LOC100810125 – Signal recognition particle subunit SRP72 in Glycine max [K7L5V1]

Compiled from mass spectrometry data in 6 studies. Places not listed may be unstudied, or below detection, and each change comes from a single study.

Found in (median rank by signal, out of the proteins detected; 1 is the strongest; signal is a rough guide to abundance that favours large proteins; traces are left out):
- root: #1200 of 5500 (1 study)
- tofu: #820 of 1300 (1 study)
- leaf: #2500 of 7200 (1 study)
- seed: #1800 of 3500 (1 study)
- radicle: #1700 of 3100 (1 study)
- alternative protein food: #2300 of 4300 (1 study)